## Arabidopsis thaliana GRP3 (Glycine-rich protein 3) [Q9SL15]

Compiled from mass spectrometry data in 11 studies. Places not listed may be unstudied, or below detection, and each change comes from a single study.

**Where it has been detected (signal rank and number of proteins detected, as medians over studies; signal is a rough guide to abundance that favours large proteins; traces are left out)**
* whole plant; no. 530 of 4500 (2 studies, 350 to 710)
* leaf; no. 1500 of 3100 (4 studies, 270 to 2200)

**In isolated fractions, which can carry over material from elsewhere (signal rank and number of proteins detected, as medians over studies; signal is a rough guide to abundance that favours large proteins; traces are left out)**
* rosette, apoplast; no. 18 of 820 (1 study)
* leaf, cell wall; no. 69 of 2300 (1 study)
* leaf apoplast, apoplastic fluid (Arabidopsis thaliana with Albugo laibachii); no. 500 of 2000 (1 study)

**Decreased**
* cold acclimation vs non-acclimated — apoplastic cell wall-associated proteins extracted with CaCl2 from rosettes of Arabidopsis thaliana accession Col-0 — 2x (n=4)
* carbon starvation vs control with carbon — Arabidopsis thaliana Col-0 plants — quantified only in control (n=4)
* carbon starvation vs control with carbon, in atg5 knockout — Arabidopsis thaliana plants — quantified only in atg5 control (n=4)
* nitrogen starvation vs control with nitrogen, in atg5 knockout — Arabidopsis thaliana plants — quantified only in atg5 control (n=4)
* carbon starvation vs control with carbon, in atg7 knockout — Arabidopsis thaliana plants — quantified only in atg7 control (n=4)
* carbon starvation vs control with carbon, in atg8 nine-gene mutant — Arabidopsis thaliana plants — quantified only in atg8 control (n=4)

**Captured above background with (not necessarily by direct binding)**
* ACINUS-TurboID vs TurboID-YFP control — streptavidin pull-downs from 10-day-old Arabidopsis thaliana seedlings — 2.8x (n=3)
* PININ-TurboID vs TurboID-YFP control — streptavidin pull-downs from 10-day-old Arabidopsis thaliana seedlings — 13x (n=3)